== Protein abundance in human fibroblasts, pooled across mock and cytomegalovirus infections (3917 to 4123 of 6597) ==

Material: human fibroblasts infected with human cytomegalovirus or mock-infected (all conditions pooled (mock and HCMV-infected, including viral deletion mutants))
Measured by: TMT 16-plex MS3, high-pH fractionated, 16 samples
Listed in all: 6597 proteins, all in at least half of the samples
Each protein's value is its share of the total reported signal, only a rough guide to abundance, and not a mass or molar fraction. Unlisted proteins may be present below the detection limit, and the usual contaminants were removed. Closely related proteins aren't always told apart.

rank	gene	accession	description	organism	share (ppm)
3917	RBMS1	P29558	RNA-binding motif, single-stranded-interacting protein 1	Homo sapiens	39
3918	CHD1L	Q86WJ1	Chromodomain-helicase-DNA-binding protein 1-like	Homo sapiens	39
3919	ABHD12	Q8N2K0	Lysophosphatidylserine lipase ABHD12	Homo sapiens	39
3920	UL17	F5HHT4	Protein UL17	Human cytomegalovirus	39
3921	CRIP1	P50238	Cysteine-rich protein 1	Homo sapiens	39
3922	ARID4A	P29374	AT-rich interactive domain-containing protein 4A	Homo sapiens	39
3923	ITPR1	Q14643	Inositol 1,4,5-trisphosphate-gated calcium channel ITPR1	Homo sapiens	39
3924	SLC2A1	P11166	Solute carrier family 2, facilitated glucose transporter member 1	Homo sapiens	39
3925	VPS13D	Q5THJ4	Intermembrane lipid transfer protein VPS13D	Homo sapiens	39
3926	CCNT1	O60563	Cyclin-T1	Homo sapiens	39
3927	TTC28	Q96AY4	Tetratricopeptide repeat protein 28	Homo sapiens	39
3928	SRBD1	Q8N5C6	S1 RNA-binding domain-containing protein 1	Homo sapiens	39
3929	PMVK	Q15126	Phosphomevalonate kinase	Homo sapiens	39
3930	PRIM2	P49643	DNA primase large subunit	Homo sapiens	39
3931	NID2	Q14112	Nidogen-2	Homo sapiens	38
3932	RHOJ	Q9H4E5	Rho-related GTP-binding protein RhoJ	Homo sapiens	38
3933	H1-2	P16403	Histone H1.2	Homo sapiens	38
3934	RBM42	Q9BTD8	RNA-binding protein 42	Homo sapiens	38
3935	MRPS15	P82914	Small ribosomal subunit protein uS15m	Homo sapiens	38
3936	PSME3IP1	Q9GZU8	PSME3-interacting protein	Homo sapiens	38
3937	DIMT1	Q9UNQ2	Dimethyladenosine transferase	Homo sapiens	38
3938	MBOAT7	Q96N66	Membrane-bound acylglycerophosphatidylinositol O-acyltransferase MBOAT7	Homo sapiens	38
3939	LLPH	Q9BRT6	Protein LLP homolog	Homo sapiens	38
3940	SUMF1	Q8NBK3	Formylglycine-generating enzyme	Homo sapiens	38
3941	TCP11L1	Q9NUJ3	T-complex protein 11-like protein 1	Homo sapiens	38
3942	AKAP17A	Q02040	A-kinase anchor protein 17A	Homo sapiens	38
3943	RCOR1	Q9UKL0	REST corepressor 1	Homo sapiens	38
3944	ISOC2	Q96AB3	Isochorismatase domain-containing protein 2	Homo sapiens	38
3945	EDEM3	Q9BZQ6	ER degradation-enhancing alpha-mannosidase-like protein 3	Homo sapiens	38
3946	MRPL43	Q8N983	Large ribosomal subunit protein mL43	Homo sapiens	38
3947	PHAX	Q9H814	Phosphorylated adapter RNA export protein	Homo sapiens	38
3948	PPP4C	P60510	Serine/threonine-protein phosphatase 4 catalytic subunit	Homo sapiens	38
3949	GXYLT1	Q4G148	Glucoside xylosyltransferase 1	Homo sapiens	38
3950	RFX1	P22670	MHC class II regulatory factor RFX1	Homo sapiens	38
3951	PPL	O60437	Periplakin	Homo sapiens	38
3952	TAOK2	Q9UL54	Serine/threonine-protein kinase TAO2	Homo sapiens	38
3953	RNF25	Q96BH1	E3 ubiquitin-protein ligase RNF25	Homo sapiens	38
3954	MRPL16	Q9NX20	Large ribosomal subunit protein uL16m	Homo sapiens	38
3955	WDR48	Q8TAF3	WD repeat-containing protein 48	Homo sapiens	38
3956	RNASET2	O00584	Ribonuclease T2	Homo sapiens	38
3957	DOHH	Q9BU89	Deoxyhypusine hydroxylase	Homo sapiens	38
3958	AGFG2	O95081	Arf-GAP domain and FG repeat-containing protein 2	Homo sapiens	38
3959	DNASE2	O00115	Deoxyribonuclease-2-alpha	Homo sapiens	38
3960	GOLPH3L	Q9H4A5	Golgi phosphoprotein 3-like	Homo sapiens	38
3961	GLT8D1	Q68CQ7	Glycosyltransferase 8 domain-containing protein 1	Homo sapiens	38
3962	RILPL1	Q5EBL4	RILP-like protein 1	Homo sapiens	38
3963	ALAD	P13716	Delta-aminolevulinic acid dehydratase	Homo sapiens	38
3964	GPR108	Q9NPR9	Protein GPR108	Homo sapiens	38
3965	EMC7	Q9NPA0	Endoplasmic reticulum membrane protein complex subunit 7	Homo sapiens	38
3966	PALS1	Q8N3R9	Protein PALS1	Homo sapiens	38
3967	PIBF1	Q8WXW3	Progesterone-induced-blocking factor 1	Homo sapiens	38
3968	TIMMDC1	Q9NPL8	Complex I assembly factor TIMMDC1, mitochondrial	Homo sapiens	38
3969	RNF2	Q99496	E3 ubiquitin-protein ligase RING2	Homo sapiens	38
3970	CARS2	Q9HA77	Probable cysteine--tRNA ligase, mitochondrial	Homo sapiens	38
3971	ZNF318	Q5VUA4	Zinc finger protein 318	Homo sapiens	38
3972	SYPL1	Q16563	Synaptophysin-like protein 1	Homo sapiens	38
3973	TAP2	Q03519	Antigen peptide transporter 2	Homo sapiens	38
3974	CENPC	Q03188	Centromere protein C	Homo sapiens	38
3975	DENND4C	Q5VZ89	DENN domain-containing protein 4C	Homo sapiens	38
3976	CCNK	O75909	Cyclin-K	Homo sapiens	38
3977	DDX31	Q9H8H2	ATP-dependent DNA helicase DDX31	Homo sapiens	38
3978	GEMIN8	Q9NWZ8	Gem-associated protein 8	Homo sapiens	38
3979	NDUFB3	O43676	NADH dehydrogenase [ubiquinone] 1 beta subcomplex subunit 3	Homo sapiens	37
3980	UGGT2	Q9NYU1	UDP-glucose:glycoprotein glucosyltransferase 2	Homo sapiens	37
3981	NOB1	Q9ULX3	RNA-binding protein NOB1	Homo sapiens	37
3982	TXNRD2	Q9NNW7	Thioredoxin reductase 2, mitochondrial	Homo sapiens	37
3983	MAPK8	P45983	Mitogen-activated protein kinase 8	Homo sapiens	37
3984	TOM1L1	O75674	TOM1-like protein 1	Homo sapiens	37
3985	PARD6B	Q9BYG5	Partitioning defective 6 homolog beta	Homo sapiens	37
3986	FOXK1	P85037	Forkhead box protein K1	Homo sapiens	37
3987	NUDCD2	Q8WVJ2	NudC domain-containing protein 2	Homo sapiens	37
3988	PRKD1	Q15139	Serine/threonine-protein kinase D1	Homo sapiens	37
3989	RACGAP1	Q9H0H5	Rac GTPase-activating protein 1	Homo sapiens	37
3990	RNASEH2C	Q8TDP1	Ribonuclease H2 subunit C	Homo sapiens	37
3991	ARHGAP5	Q13017	Rho GTPase-activating protein 5	Homo sapiens	37
3992	DPH5	Q9H2P9	Diphthine methyl ester synthase	Homo sapiens	37
3993	RAB24	Q969Q5	Ras-related protein Rab-24	Homo sapiens	37
3994	GSKIP	Q9P0R6	GSK3B-interacting protein	Homo sapiens	37
3995	SPCS1	Q9Y6A9	Signal peptidase complex subunit 1	Homo sapiens	37
3996	POLR3F	Q9H1D9	DNA-directed RNA polymerase III subunit RPC6	Homo sapiens	37
3997	BPHL	Q86WA6	Serine hydrolase BPHL	Homo sapiens	37
3998	MORF4L1	Q9UBU8	Mortality factor 4-like protein 1	Homo sapiens	37
3999	MTSS2	Q765P7	Protein MTSS 2	Homo sapiens	37
4000	PLA2G15	Q8NCC3	Lysosomal phospholipase A and acyltransferase	Homo sapiens	37
4001	LGALS8	O00214	Galectin-8	Homo sapiens	37
4002	PCCB	P05166	Propionyl-CoA carboxylase beta chain, mitochondrial	Homo sapiens	37
4003	CHCHD4	Q8N4Q1	Mitochondrial intermembrane space import and assembly protein 40	Homo sapiens	37
4004	MLST8	Q9BVC4	Target of rapamycin complex subunit LST8	Homo sapiens	37
4005	CTSK	P43235	Cathepsin K	Homo sapiens	37
4006	EHMT1	Q9H9B1	Histone-lysine N-methyltransferase EHMT1	Homo sapiens	37
4007	LRCH4	O75427	Leucine-rich repeat and calponin homology domain-containing protein 4	Homo sapiens	37
4008	LPCAT1	Q8NF37	Lysophosphatidylcholine acyltransferase 1	Homo sapiens	37
4009	FBXO38	Q6PIJ6	F-box only protein 38	Homo sapiens	37
4010	DHPS	P49366	Deoxyhypusine synthase	Homo sapiens	37
4011	ZNF346	Q9UL40	Zinc finger protein 346	Homo sapiens	37
4012	UXS1	Q8NBZ7	UDP-glucuronic acid decarboxylase 1	Homo sapiens	37
4013	LENG8	Q96PV6	Leukocyte receptor cluster member 8	Homo sapiens	37
4014	OSBP2	Q969R2	Oxysterol-binding protein 2	Homo sapiens	37
4015	AKR1C3	P42330	Aldo-keto reductase family 1 member C3	Homo sapiens	37
4016	CAMSAP1	Q5T5Y3	Calmodulin-regulated spectrin-associated protein 1	Homo sapiens	37
4017	FBXL18	Q96ME1	F-box/LRR-repeat protein 18	Homo sapiens	37
4018	UIMC1	Q96RL1	BRCA1-A complex subunit RAP80	Homo sapiens	37
4019	INPP5F	Q9Y2H2	Phosphatidylinositide phosphatase SAC2	Homo sapiens	37
4020	CTSZ	Q9UBR2	Cathepsin Z	Homo sapiens	37
4021	NCOA7	Q8NI08	Nuclear receptor coactivator 7	Homo sapiens	37
4022	LAMA1	P25391	Laminin subunit alpha-1	Homo sapiens	37
4023	PTER	Q96BW5	N-acetyltaurine hydrolase	Homo sapiens	37
4024	SHOC2	Q9UQ13	Leucine-rich repeat protein SHOC-2	Homo sapiens	37
4025	MYCBP	Q99417	c-Myc-binding protein	Homo sapiens	37
4026	PRPF18	Q99633	Pre-mRNA-splicing factor 18	Homo sapiens	37
4027	TRIR	Q9BQ61	Telomerase RNA component interacting RNase	Homo sapiens	37
4028	PARP2	Q9UGN5	Poly [ADP-ribose] polymerase 2	Homo sapiens	37
4029	KCTD9	Q7L273	BTB/POZ domain-containing protein KCTD9	Homo sapiens	36
4030	CVC1	Q6SW50	Capsid vertex component 1	Human cytomegalovirus	36
4031	WIPI2	Q9Y4P8	WD repeat domain phosphoinositide-interacting protein 2	Homo sapiens	36
4032	DESI2	Q9BSY9	Deubiquitinase DESI2	Homo sapiens	36
4033	CCNB1	P14635	G2/mitotic-specific cyclin-B1	Homo sapiens	36
4034	NOL10	Q9BSC4	Nucleolar protein 10	Homo sapiens	36
4035	UPP1	Q16831	Uridine phosphorylase 1	Homo sapiens	36
4036	SLC38A2	Q96QD8	Sodium-coupled neutral amino acid symporter 2	Homo sapiens	36
4037	SMYD5	Q6GMV2	Protein-lysine N-trimethyltransferase SMYD5	Homo sapiens	36
4038	PAXIP1	Q6ZW49	PAX-interacting protein 1	Homo sapiens	36
4039	SLC27A1	Q6PCB7	Long-chain fatty acid transport protein 1	Homo sapiens	36
4040	ERCC3	P19447	General transcription and DNA repair factor IIH helicase/translocase subunit XPB	Homo sapiens	36
4041	USP16	Q9Y5T5	Ubiquitin carboxyl-terminal hydrolase 16	Homo sapiens	36
4042	GALNT4	Q8N4A0	Polypeptide N-acetylgalactosaminyltransferase 4	Homo sapiens	36
4043	CYB5R1	Q9UHQ9	NADH-cytochrome b5 reductase 1	Homo sapiens	36
4044	SLC17A5	Q9NRA2	Sialin	Homo sapiens	36
4045	EIF1AD	Q8N9N8	Probable RNA-binding protein EIF1AD	Homo sapiens	36
4046	EPB41L5	Q9HCM4	Band 4.1-like protein 5	Homo sapiens	36
4047	BABAM2	Q9NXR7	BRISC and BRCA1-A complex member 2	Homo sapiens	36
4048	TANGO6	Q9C0B7	Transport and Golgi organization protein 6 homolog	Homo sapiens	36
4049	LTBP1	Q14766	Latent-transforming growth factor beta-binding protein 1	Homo sapiens	36
4050	PALS2	Q9NZW5	Protein PALS2	Homo sapiens	36
4051	MRPL50	Q8N5N7	Large ribosomal subunit protein mL50	Homo sapiens	36
4052	RNF14	Q9UBS8	E3 ubiquitin-protein ligase RNF14	Homo sapiens	36
4053	MTA3	Q9BTC8	Metastasis-associated protein MTA3	Homo sapiens	36
4054	DNTTIP1	Q9H147	Deoxynucleotidyltransferase terminal-interacting protein 1	Homo sapiens	36
4055	CPSF4	O95639	Cleavage and polyadenylation specificity factor subunit 4	Homo sapiens	36
4056	CD151	P48509	CD151 antigen	Homo sapiens	36
4057	NDUFAF7	Q7L592	Protein arginine methyltransferase NDUFAF7, mitochondrial	Homo sapiens	36
4058	ATG12	O94817	Ubiquitin-like protein ATG12	Homo sapiens	36
4059	LMF2	Q9BU23	Lipase maturation factor 2	Homo sapiens	36
4060	C4B	P0C0L5	Complement C4-B	Homo sapiens	36
4061	TMEM70	Q9BUB7	Transmembrane protein 70, mitochondrial	Homo sapiens	36
4062	BAZ2B	Q9UIF8	Bromodomain adjacent to zinc finger domain protein 2B	Homo sapiens	36
4063	SLC4A2	P04920	Anion exchange protein 2	Homo sapiens	36
4064	ATP5MF	P56134	ATP synthase F(0) complex subunit f, mitochondrial	Homo sapiens	36
4065	NUDT2	P50583	Bis(5'-nucleosyl)-tetraphosphatase [asymmetrical]	Homo sapiens	36
4066	RIDA	P52758	2-iminobutanoate/2-iminopropanoate deaminase	Homo sapiens	36
4067	MTRR	Q9UBK8	Methionine synthase reductase	Homo sapiens	36
4068	PDE5A	O76074	cGMP-specific 3',5'-cyclic phosphodiesterase	Homo sapiens	36
4069	YTHDF1	Q9BYJ9	YTH domain-containing family protein 1	Homo sapiens	36
4070	NMI	Q13287	N-myc-interactor	Homo sapiens	36
4071	TRAPPC4	Q9Y296	Trafficking protein particle complex subunit 4	Homo sapiens	36
4072	HDGFL3	Q9Y3E1	Hepatoma-derived growth factor-related protein 3	Homo sapiens	36
4073	PDPK1	O15530	3-phosphoinositide-dependent protein kinase 1	Homo sapiens	36
4074	STK25	O00506	Serine/threonine-protein kinase 25	Homo sapiens	36
4075	EARS2	Q5JPH6	Nondiscriminating glutamyl-tRNA synthetase EARS2, mitochondrial	Homo sapiens	36
4076	CCDC32	Q9BV29	Coiled-coil domain-containing protein 32	Homo sapiens	36
4077	RYBP	Q8N488	RING1 and YY1-binding protein	Homo sapiens	36
4078	FADS3	Q9Y5Q0	Fatty acid desaturase 3	Homo sapiens	35
4079	ANO6	Q4KMQ2	Anoctamin-6	Homo sapiens	35
4080	LAMTOR5	O43504	Ragulator complex protein LAMTOR5	Homo sapiens	35
4081	MED17	Q9NVC6	Mediator of RNA polymerase II transcription subunit 17	Homo sapiens	35
4082	TRMT2A	Q8IZ69	tRNA (uracil-5-)-methyltransferase homolog A	Homo sapiens	35
4083	AFG2B	Q9BVQ7	ATPase family gene 2 protein homolog B	Homo sapiens	35
4084	CELF2	O95319	CUGBP Elav-like family member 2	Homo sapiens	35
4085	TMEM109	Q9BVC6	Voltage-gated monoatomic cation channel TMEM109	Homo sapiens	35
4086	SIN3B	O75182	Paired amphipathic helix protein Sin3b	Homo sapiens	35
4087	NEC1	F5HFZ4	Nuclear egress protein 1	Human cytomegalovirus	35
4088	ARHGEF11	O15085	Rho guanine nucleotide exchange factor 11	Homo sapiens	35
4089	BET1	O15155	BET1 homolog	Homo sapiens	35
4090	INTS8	Q75QN2	Integrator complex subunit 8	Homo sapiens	35
4091	POLR3C	Q9BUI4	DNA-directed RNA polymerase III subunit RPC3	Homo sapiens	35
4092	SSNA1	O43805	Microtubule nucleation factor SSNA1	Homo sapiens	35
4093	DUS3L	Q96G46	tRNA-dihydrouridine(47) synthase [NAD(P)(+)]-like	Homo sapiens	35
4094	DVL2	O14641	Segment polarity protein dishevelled homolog DVL-2	Homo sapiens	35
4095	CENPB	P07199	Major centromere autoantigen B	Homo sapiens	35
4096	PRKAB2	O43741	5'-AMP-activated protein kinase subunit beta-2	Homo sapiens	35
4097	NCOR1	O75376	Nuclear receptor corepressor 1	Homo sapiens	35
4098	CYTH1	Q15438	Cytohesin-1	Homo sapiens	35
4099	KRT8	P05787	Keratin, type II cytoskeletal 8	Homo sapiens	35
4100	GID4	Q8IVV7	Glucose-induced degradation protein 4 homolog	Homo sapiens	35
4101	WDFY3	Q8IZQ1	WD repeat and FYVE domain-containing protein 3	Homo sapiens	35
4102	KIFC1	Q9BW19	Kinesin-like protein KIFC1	Homo sapiens	35
4103	STAT2	P52630	Signal transducer and activator of transcription 2	Homo sapiens	35
4104	NRF1	Q16656	Nuclear respiratory factor 1	Homo sapiens	35
4105	RAPGEF1	Q13905	Rap guanine nucleotide exchange factor 1	Homo sapiens	35
4106	AGPAT4	Q9NRZ5	1-acyl-sn-glycerol-3-phosphate acyltransferase delta	Homo sapiens	35
4107	HAUS4	Q9H6D7	HAUS augmin-like complex subunit 4	Homo sapiens	35
4108	CLGN	O14967	Calmegin	Homo sapiens	35
4109	FNBP1	Q96RU3	Formin-binding protein 1	Homo sapiens	35
4110	FOCAD	Q5VW36	Focadhesin	Homo sapiens	35
4111	SDHAF2	Q9NX18	Succinate dehydrogenase assembly factor 2, mitochondrial	Homo sapiens	35
4112	SNX7	Q9UNH6	Sorting nexin-7	Homo sapiens	35
4113	RPUSD4	Q96CM3	Pseudouridylate synthase RPUSD4, mitochondrial	Homo sapiens	35
4114	ANKRD52	Q8NB46	Serine/threonine-protein phosphatase 6 regulatory ankyrin repeat subunit C	Homo sapiens	35
4115	OSGEP	Q9NPF4	tRNA N6-adenosine threonylcarbamoyltransferase	Homo sapiens	35
4116	FNIP1	Q8TF40	Folliculin-interacting protein 1	Homo sapiens	35
4117	UL76	Q6SW66	Protein UL76	Human cytomegalovirus	35
4118	ANKRD54	Q6NXT1	Ankyrin repeat domain-containing protein 54	Homo sapiens	35
4119	VKORC1L1	Q8N0U8	Vitamin K epoxide reductase complex subunit 1-like protein 1	Homo sapiens	35
4120	ACTR3B	Q9P1U1	Actin-related protein 3B	Homo sapiens	35
4121	AKT1	P31749	RAC-alpha serine/threonine-protein kinase	Homo sapiens	35
4122	TMOD1	P28289	Tropomodulin-1	Homo sapiens	35
4123	SENP3	Q9H4L4	Sentrin-specific protease 3	Homo sapiens	35